**A0A480JW12 – Trifunctional purine biosynthetic protein adenosine-3 in Sus scrofa**

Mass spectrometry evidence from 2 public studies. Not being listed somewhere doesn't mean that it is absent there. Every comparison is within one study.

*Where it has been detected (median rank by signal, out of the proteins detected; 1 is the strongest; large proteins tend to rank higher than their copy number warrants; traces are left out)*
  pituitary gland  rank 1200 of 6400 (1 study)

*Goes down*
  240 days vs 60 days of age [backfat of Ningxiang barrow pigs]: 1.4-fold (n=3)
  360 days vs 60 days of age [backfat of Ningxiang barrow pigs]: 1.3-fold (n=3)